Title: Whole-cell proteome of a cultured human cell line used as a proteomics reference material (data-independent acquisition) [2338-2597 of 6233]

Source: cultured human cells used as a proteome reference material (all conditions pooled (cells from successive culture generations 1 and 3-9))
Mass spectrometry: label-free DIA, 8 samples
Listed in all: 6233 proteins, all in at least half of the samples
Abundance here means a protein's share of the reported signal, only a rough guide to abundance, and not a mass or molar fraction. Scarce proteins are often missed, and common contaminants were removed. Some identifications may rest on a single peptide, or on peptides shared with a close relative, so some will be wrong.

COPS6 – COP9 signalosome complex subunit 6  57 ppm
DPF2 – Zinc finger protein ubi-d4  57 ppm
CLPB – Mitochondrial disaggregase  57 ppm
NUMA1 – Nuclear mitotic apparatus protein 1  57 ppm
UBL4A – Ubiquitin-like protein 4A  57 ppm
FDX1 – Adrenodoxin, mitochondrial  57 ppm
RPP30 – Ribonuclease P protein subunit p30  57 ppm
ACAA1 – 3-ketoacyl-CoA thiolase, peroxisomal  57 ppm
ANKFY1 – Rabankyrin-5  57 ppm
GNG2 – Guanine nucleotide-binding protein G(I)/G(S)/G(O) subunit gamma-2  57 ppm
MIX23 – Protein MIX23  56 ppm
IMP4 – U3 small nucleolar ribonucleoprotein protein IMP4  56 ppm
SMCHD1 – Structural maintenance of chromosomes flexible hinge domain-containing protein 1  56 ppm
RRAGA – Ras-related GTP-binding protein A  56 ppm
CNOT2 – CCR4-NOT transcription complex subunit 2  56 ppm
PEF1 – Peflin  56 ppm
GPR89A/GPR89B – Golgi pH regulator A  56 ppm
GPNMB – Transmembrane glycoprotein NMB  56 ppm
BTF3 – Transcription factor BTF3  56 ppm
IK – Protein Red  56 ppm
MIEN1 – Migration and invasion enhancer 1  56 ppm
HCFC2 – Host cell factor 2  56 ppm
BROX – BRO1 domain-containing protein BROX  56 ppm
NEU1 – Sialidase-1  56 ppm
WASF2 – Actin-binding protein WASF2  56 ppm
SNRPB2 – U2 small nuclear ribonucleoprotein B''  56 ppm
PDXDC1 – Pyridoxal-dependent decarboxylase domain-containing protein 1  56 ppm
TMT1A – Thiol S-methyltransferase TMT1A  56 ppm
TRIR – Telomerase RNA component interacting RNase  56 ppm
ARIH1 – E3 ubiquitin-protein ligase ARIH1  56 ppm
MAN2A1 – Alpha-mannosidase 2  56 ppm
TBC1D20 – TBC1 domain family member 20  56 ppm
RELA – Transcription factor p65  55 ppm
ACOT9 – Acyl-coenzyme A thioesterase 9, mitochondrial  55 ppm
ATXN2 – Ataxin-2  55 ppm
GPRC5A – Retinoic acid-induced protein 3  55 ppm
POLDIP3 – Polymerase delta-interacting protein 3  55 ppm
H3-3A – Histone H3.3  55 ppm
PTTG1IP – Pituitary tumor-transforming gene 1 protein-interacting protein  55 ppm
SHTN1 – Shootin-1  55 ppm
VIL1 – Villin-1  55 ppm
LARP7 – La-related protein 7  55 ppm
CPSF7 – Cleavage and polyadenylation specificity factor subunit 7  55 ppm
MYO1E – Unconventional myosin-Ie  55 ppm
CTSS – Cathepsin S  55 ppm
TLE1 – Transducin-like enhancer protein 1  55 ppm
SRPRA – Signal recognition particle receptor subunit alpha  55 ppm
BOD1L1 – Biorientation of chromosomes in cell division protein 1-like 1  55 ppm
LARP4B – La-related protein 4B  55 ppm
OGT – UDP-N-acetylglucosamine--peptide N-acetylglucosaminyltransferase 110 kDa subunit  55 ppm
PPIH – Peptidyl-prolyl cis-trans isomerase H  55 ppm
EXOSC3 – Exosome complex component RRP40  55 ppm
TRIP6 – Thyroid receptor-interacting protein 6  55 ppm
SPTLC1 – Serine palmitoyltransferase 1  55 ppm
PTMS – Parathymosin  55 ppm
ABHD14B – Putative protein-lysine deacylase ABHD14B  55 ppm
MDK – Midkine  55 ppm
DIP2B – Disco-interacting protein 2 homolog B  55 ppm
PREP – Prolyl endopeptidase  54 ppm
PTPN11 – Tyrosine-protein phosphatase non-receptor type 11  54 ppm
CD276 – CD276 antigen  54 ppm
NLE1 – Notchless protein homolog 1  54 ppm
GOLPH3 – Golgi phosphoprotein 3  54 ppm
S100A16 – Protein S100-A16  54 ppm
UTP14A – U3 small nucleolar RNA-associated protein 14 homolog A  54 ppm
SCYL2 – SCY1-like protein 2  54 ppm
PPAT – Amidophosphoribosyltransferase  54 ppm
RBM42 – RNA-binding protein 42  54 ppm
ROCK2 – Rho-associated protein kinase 2  54 ppm
TMEM14C – Transmembrane protein 14C  54 ppm
ADD1 – Alpha-adducin  54 ppm
SF3A2 – Splicing factor 3A subunit 2  54 ppm
UBE2E3 – Ubiquitin-conjugating enzyme E2 E3  54 ppm
NTPCR – Cancer-related nucleoside-triphosphatase  54 ppm
SMARCC2 – SWI/SNF complex subunit SMARCC2  54 ppm
GALK2 – N-acetylgalactosamine kinase  54 ppm
TIAL1 – Nucleolysin TIAR  54 ppm
ADI1 – Acireductone dioxygenase  54 ppm
HAX1 – HCLS1-associated protein X-1  54 ppm
RAP1A – Ras-related protein Rap-1A  54 ppm
NAA25 – N-alpha-acetyltransferase 25, NatB auxiliary subunit  54 ppm
CDC42EP4 – Cdc42 effector protein 4  54 ppm
SARS2 – Serine--tRNA ligase, mitochondrial  54 ppm
WDR43 – WD repeat-containing protein 43  54 ppm
ERMP1 – Endoplasmic reticulum metallopeptidase 1  54 ppm
NUDT2 – Bis(5'-nucleosyl)-tetraphosphatase [asymmetrical]  54 ppm
PPP1R18 – Phostensin  54 ppm
LSM14A – Protein LSM14 homolog A  53 ppm
SMAP – Small acidic protein  53 ppm
PLOD2 – Procollagen-lysine,2-oxoglutarate 5-dioxygenase 2  53 ppm
HIP1R – Huntingtin-interacting protein 1-related protein  53 ppm
ARFGAP1 – ADP-ribosylation factor GTPase-activating protein 1  53 ppm
WASH3P/WASH2P – Putative WAS protein family homolog 3  53 ppm
TMA7 – Translation machinery-associated protein 7  53 ppm
JMJD6 – Bifunctional arginine demethylase and lysyl-hydroxylase JMJD6  53 ppm
UTP3 – Something about silencing protein 10  53 ppm
SON – Protein SON  53 ppm
MED6 – Mediator of RNA polymerase II transcription subunit 6  53 ppm
PNO1 – RNA-binding protein PNO1  53 ppm
COX20 – Cytochrome c oxidase assembly protein COX20, mitochondrial  53 ppm
COPS3 – COP9 signalosome complex subunit 3  53 ppm
HLA-B – HLA class I histocompatibility antigen, B alpha chain  53 ppm
MVD – Diphosphomevalonate decarboxylase  53 ppm
KYAT3 – Kynurenine--oxoglutarate transaminase 3  53 ppm
UNC79 – Protein unc-79 homolog  53 ppm
MISP – Mitotic interactor and substrate of PLK1  53 ppm
RBM28 – RNA-binding protein 28  52 ppm
APOO – MICOS complex subunit MIC26  52 ppm
ARMC1 – Armadillo repeat-containing protein 1  52 ppm
RRP1B – Ribosomal RNA processing protein 1 homolog B  52 ppm
YKT6 – Synaptobrevin homolog YKT6  52 ppm
PSME4 – Proteasome activator complex subunit 4  52 ppm
MTA3 – Metastasis-associated protein MTA3  52 ppm
GRN – Progranulin  52 ppm
HGD – Homogentisate 1,2-dioxygenase  52 ppm
COX7A2L – Cytochrome c oxidase subunit 7A2-like, mitochondrial  52 ppm
RNASET2 – Ribonuclease T2  52 ppm
GPD1L – Glycerol-3-phosphate dehydrogenase 1-like protein  52 ppm
AARS2 – Alanine--tRNA ligase, mitochondrial  52 ppm
MAP1LC3B2/MAP1LC3B – Microtubule-associated protein 1 light chain 3 beta 2  52 ppm
UBR5 – E3 ubiquitin-protein ligase UBR5  52 ppm
CISD1 – CDGSH iron-sulfur domain-containing protein 1  52 ppm
PLPP2 – Phospholipid phosphatase 2  52 ppm
CWC22 – Pre-mRNA-splicing factor CWC22 homolog  52 ppm
MRPL1 – Large ribosomal subunit protein uL1m  52 ppm
POLR2B – DNA-directed RNA polymerase II subunit RPB2  52 ppm
CIAPIN1 – Anamorsin  52 ppm
COPS4 – COP9 signalosome complex subunit 4  52 ppm
APLP2 – Amyloid beta precursor like protein 2  52 ppm
NUP214 – Nuclear pore complex protein Nup214  52 ppm
RAB11FIP1 – Rab11 family-interacting protein 1  52 ppm
CLIC2 – Chloride intracellular channel protein 2  52 ppm
ITGA2 – Integrin alpha-2  52 ppm
CCDC9 – Coiled-coil domain-containing protein 9  52 ppm
EXOC5 – Exocyst complex component 5  52 ppm
ATP5MJ – ATP synthase F(0) complex subunit j, mitochondrial  52 ppm
POLR1A – DNA-directed RNA polymerase I subunit RPA1  52 ppm
MYDGF – Myeloid-derived growth factor  52 ppm
METAP2 – Methionine aminopeptidase 2  51 ppm
DSG2 – Desmoglein-2  51 ppm
FKBP9 – Peptidyl-prolyl cis-trans isomerase FKBP9  51 ppm
NIPSNAP3A – Protein NipSnap homolog 3A  51 ppm
EXD2 – Exonuclease 3'-5' domain-containing protein 2  51 ppm
SLC30A1 – Proton-coupled zinc antiporter SLC30A1  51 ppm
NDUFB8 – NADH dehydrogenase [ubiquinone] 1 beta subcomplex subunit 8, mitochondrial  51 ppm
PRP4K – Serine/threonine-protein kinase PRP4 homolog  51 ppm
VPS13C – Intermembrane lipid transfer protein VPS13C  51 ppm
RAD18 – E3 ubiquitin-protein ligase RAD18  51 ppm
VCPIP1 – Deubiquitinating protein VCPIP1  51 ppm
APEH – Acylamino-acid-releasing enzyme  51 ppm
NOC4L – Nucleolar complex protein 4 homolog  51 ppm
PPCS – Phosphopantothenate--cysteine ligase  51 ppm
PWP1 – Periodic tryptophan protein 1 homolog  51 ppm
PGM3 – Phosphoacetylglucosamine mutase  51 ppm
PITPNA – Phosphatidylinositol transfer protein alpha isoform  51 ppm
PNPO – Pyridoxine-5'-phosphate oxidase  51 ppm
NDUFB3 – NADH dehydrogenase [ubiquinone] 1 beta subcomplex subunit 3  51 ppm
IST1 – IST1 homolog  51 ppm
L1RE1 – LINE-1 retrotransposable element ORF1 protein  51 ppm
EHBP1 – EH domain-binding protein 1  51 ppm
LEO1 – RNA polymerase-associated protein LEO1  51 ppm
HS2ST1 – Heparan sulfate 2-O-sulfotransferase 1  50 ppm
EHHADH – Peroxisomal bifunctional enzyme  50 ppm
NDUFA2 – NADH dehydrogenase [ubiquinone] 1 alpha subcomplex subunit 2  50 ppm
HCCS – Holocytochrome c-type synthase  50 ppm
EXOC7 – Exocyst complex component 7  50 ppm
TSC22D1 – TSC22 domain family protein 1  50 ppm
VPS13A – Intermembrane lipid transfer protein VPS13A  50 ppm
ARHGAP17 – Rho GTPase-activating protein 17  50 ppm
FUCA1 – Tissue alpha-L-fucosidase  50 ppm
VKORC1L1 – Vitamin K epoxide reductase complex subunit 1-like protein 1  50 ppm
SLC38A2 – Sodium-coupled neutral amino acid symporter 2  50 ppm
MRPL11 – Large ribosomal subunit protein uL11m  50 ppm
RAD23A – UV excision repair protein RAD23 homolog A  50 ppm
KIF23 – Kinesin-like protein KIF23  50 ppm
VPS18 – Vacuolar protein sorting-associated protein 18 homolog  50 ppm
TRIM27 – Zinc finger protein RFP  50 ppm
NUP37 – Nucleoporin Nup37  50 ppm
CUL5 – Cullin-5  50 ppm
MED16 – Mediator of RNA polymerase II transcription subunit 16  50 ppm
SUPV3L1 – ATP-dependent RNA helicase SUPV3L1, mitochondrial  50 ppm
CP – Ceruloplasmin  50 ppm
ATP6V0A2 – V-type proton ATPase 116 kDa subunit a 2  50 ppm
SMARCD2 – SWI/SNF-related matrix-associated actin-dependent regulator of chromatin subfamily D member 2  50 ppm
MSMO1 – Methylsterol monooxygenase 1  50 ppm
DRAP1 – Dr1-associated corepressor  50 ppm
ITGB5 – Integrin beta-5  50 ppm
TATDN1 – Deoxyribonuclease TATDN1  50 ppm
SLC33A1 – Acetyl-coenzyme A transporter 1  50 ppm
WDFY1 – WD repeat and FYVE domain-containing protein 1  50 ppm
SRSF11 – Serine/arginine-rich splicing factor 11  50 ppm
MKKS – Alternative protein MKKS  50 ppm
CHMP1A – Charged multivesicular body protein 1a  50 ppm
DCTN3 – Dynactin subunit 3  50 ppm
CA2 – Carbonic anhydrase 2  50 ppm
ZNF622 – Cytoplasmic 60S subunit biogenesis factor ZNF622  49 ppm
ISOC1 – Isochorismatase domain-containing protein 1  49 ppm
NDUFV1 – NADH dehydrogenase [ubiquinone] flavoprotein 1, mitochondrial  49 ppm
ITGA6 – Integrin alpha-6  49 ppm
VNN1 – Pantetheinase  49 ppm
ADD3 – Gamma-adducin  49 ppm
MYO5C – Unconventional myosin-Vc  49 ppm
NUP50 – Nuclear pore complex protein Nup50  49 ppm
PREB – Guanine nucleotide-exchange factor SEC12  49 ppm
MRPL38 – Large ribosomal subunit protein mL38  49 ppm
TM9SF2 – Transmembrane 9 superfamily member 2  49 ppm
PIH1D1 – PIH1 domain-containing protein 1  49 ppm
RBM4 – RNA-binding protein 4  49 ppm
PPM1A – Protein phosphatase 1A  49 ppm
RAC2 – Ras-related C3 botulinum toxin substrate 2  49 ppm
CAPN5 – Calpain-5  49 ppm
HLA-C – HLA class I histocompatibility antigen, C alpha chain  49 ppm
GNAI1 – Guanine nucleotide-binding protein G(i) subunit alpha-1  49 ppm
LPCAT1 – Lysophosphatidylcholine acyltransferase 1  49 ppm
BCL7A/BCL7C/BCL7B – B-cell CLL/lymphoma 7 protein family member A  49 ppm
CPSF3 – Cleavage and polyadenylation specificity factor subunit 3  49 ppm
NDE1 – Nuclear distribution protein nudE homolog 1  49 ppm
STX4 – Syntaxin-4  49 ppm
VPS28 – Vacuolar protein sorting-associated protein 28 homolog  49 ppm
RHOT1 – Mitochondrial Rho GTPase 1  49 ppm
DCXR – L-xylulose reductase  49 ppm
RDH13 – Retinol dehydrogenase 13  49 ppm
CDK5 – Cyclin-dependent kinase 5  48 ppm
TPM2 – Tropomyosin beta chain  48 ppm
VRK1 – Serine/threonine-protein kinase VRK1  48 ppm
AAK1 – AP2-associated protein kinase 1  48 ppm
CTDP1 – RNA polymerase II subunit A C-terminal domain phosphatase  48 ppm
AVL9 – Late secretory pathway protein AVL9 homolog  48 ppm
GLUL – Glutamine synthetase  48 ppm
LIG3 – DNA ligase 3  48 ppm
ECHDC1 – Ethylmalonyl-CoA decarboxylase  48 ppm
NOVA2 – RNA-binding protein Nova-2  48 ppm
SPRYD4 – SPRY domain-containing protein 4  48 ppm
CPSF1 – Cleavage and polyadenylation specificity factor subunit 1  48 ppm
RABL3 – Rab-like protein 3  48 ppm
ECI2 – Enoyl-CoA delta isomerase 2  48 ppm
P3H1 – Prolyl 3-hydroxylase 1  48 ppm
TIGAR – Fructose-2,6-bisphosphatase TIGAR  48 ppm
SUMF2 – Inactive C-alpha-formylglycine-generating enzyme 2  48 ppm
STAT3 – Signal transducer and activator of transcription 3  48 ppm
EGFR – Epidermal growth factor receptor  48 ppm
RBM12B – RNA-binding protein 12B  48 ppm
PRPF38A – Pre-mRNA-splicing factor 38A  48 ppm
NFIC – Nuclear factor 1 C-type  48 ppm
GOLGA3 – Golgin subfamily A member 3  48 ppm
FDFT1 – Squalene synthase  48 ppm
PPIG – Peptidyl-prolyl cis-trans isomerase G  48 ppm
EXOC1 – Exocyst complex component 1  48 ppm
UBE3A – Ubiquitin-protein ligase E3A  48 ppm
TPP1 – Tripeptidyl-peptidase 1  48 ppm
RAB27B – Ras-related protein Rab-27B  48 ppm
PLD3 – 5'-3' exonuclease PLD3  48 ppm
PHF6 – PHD finger protein 6  48 ppm
PRKRA – Interferon-inducible double-stranded RNA-dependent protein kinase activator A  48 ppm
LSS – Lanosterol synthase  48 ppm
UFL1 – E3 UFM1-protein ligase 1  48 ppm
TMEM50B – Transmembrane protein 50B  48 ppm
NIP7 – 60S ribosome subunit biogenesis protein NIP7 homolog  48 ppm
NCOA5 – Nuclear receptor coactivator 5  48 ppm
CSNK2A2 – Casein kinase II subunit alpha'  48 ppm